## Llgl1, Lethal(2) giant larvae protein homolog 1, Rattus norvegicus [Q8K4K5]

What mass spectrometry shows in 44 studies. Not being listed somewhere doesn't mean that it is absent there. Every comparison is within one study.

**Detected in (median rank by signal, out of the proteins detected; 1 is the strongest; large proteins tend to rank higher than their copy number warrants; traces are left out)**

oligodendrocyte precursor cells — #560 of 3400 (1 study)
cerebellar white matter — #880 of 4900 (1 study)
heart primordium — #1100 of 7200 (1 study)
blood — #570 of 1400 (1 study)
lateral septum — #1100 of 3800 (1 study)
cerebellum molecular layer — #1300 of 5100 (1 study)
hippocampus — #1300 of 4800 (7 studies, 770 to 2000)
nucleus accumbens — #1500 of 5900 (2 studies)
spinal cord — #1500 of 5500 (4 studies, 1100 to 2700)
trigeminal ganglion — #1500 of 4800 (1 study)
medial amygdala — #1500 of 4500 (1 study)
primitive heart tube — #1900 of 7100 (1 study)
cortical neurons — #1600 of 4700 (1 study)
medial prefrontal cortex — #1700 of 4500 (1 study)
frontal cortex — #2200 of 5800 (2 studies, 1600 to 2800)
neocortex — #1700 of 3300 (1 study)
brain — #1700 of 3100 (6 studies, 1400 to 2000)
lung — #2300 of 5100 (3 studies, 1900 to 2600)
RCS cells — #2000 of 3400 (1 study)
bone marrow mesenchymal stromal cells — #3000 of 7300 (1 study)
R28 cells — #2300 of 4200 (1 study)
neurointermediate lobe of pituitary — #3300 of 7800 (1 study)
astrocytes — #2400 of 3700 (1 study)
cerebral cortex — #2500 of 3900 (1 study)
atrial cardiomyocytes — #2600 of 4400 (1 study)
cardiomyocytes — #3200 of 5500 (1 study)
cultured neuronal cells — #3700 of 6300 (1 study)
INS-1 cells — #3400 of 5000 (1 study)
kidney — #4500 of 7600 (2 studies, 4000 to 4900)
INS-1E cells — #6700 of 10000 (1 study)

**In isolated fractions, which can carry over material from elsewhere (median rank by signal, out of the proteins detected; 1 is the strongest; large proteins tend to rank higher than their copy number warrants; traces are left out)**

L6 myoblasts, membranes — #1200 of 6200 (1 study)

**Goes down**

rat INS-1E insulinoma cells; thapsigargin 200 nM (16 h) vs untreated: 1.4x (n=2)
rat INS-1E insulinoma cells; thapsigargin 200 nM (24 h) vs untreated: 1.4x (n=2)
membrane-enriched fraction of rat L6 myoblast cell line differentiated into myotubes; 7-day myotubes vs undifferentiated myoblasts: 1.4x (n=3)

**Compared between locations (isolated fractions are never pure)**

Rattus norvegicus INS-1E cells; cytoplasm vs total lysate: 1.8x higher (n=3)
Rattus norvegicus; liver vs brain: 4.4x lower (n=8, technical repeats)
Rattus norvegicus; lung vs kidney: 1.7x higher (n=4)